Dmel\CG11241 – Alanine--glyoxylate aminotransferase 2, mitochondrial, Drosophila melanogaster

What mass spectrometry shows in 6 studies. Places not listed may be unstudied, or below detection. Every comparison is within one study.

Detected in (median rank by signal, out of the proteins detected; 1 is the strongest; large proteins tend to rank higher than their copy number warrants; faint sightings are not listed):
* prepupa [#2000 of 6900 (1 study)]
* larva [#2200 of 5100 (2 studies, 1600 to 2700)]
* head [#3000 of 5800 (2 studies, 2600 to 3400)]

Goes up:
* P. entomophila infection (6 h) vs uninfected, in dissected guts of adult male Drosophila melanogaster: 1.9x (n=5)
* P. entomophila infection (16 h) vs uninfected, in dissected guts of adult male Drosophila melanogaster: 2.8x (n=5)

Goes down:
* POLγ exonuclease-deficient mtDNA mutator vs tamas wild-type control, in fat body of third instar Drosophila melanogaster larvae: 1.5x (n=4)
* POLγ exonuclease-deficient mtDNA mutator vs tamas wild-type control, in whole third instar Drosophila melanogaster larvae: 1.7x (n=4)

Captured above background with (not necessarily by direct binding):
* Golgi Mgat2-TurboID vs cytosolic V5-TurboID labeling, in NeutrAvidin pull-downs of biotinylated proteins from fat body of Drosophila melanogaster larvae 6 h after wing imaginal disc ablation: 22x (n=3)
* ER BirA*G3-ER vs cytosolic V5-TurboID labeling, in NeutrAvidin pull-downs of biotinylated proteins from fat body of Drosophila melanogaster larvae 6 h after wing imaginal disc ablation: 23x (n=3)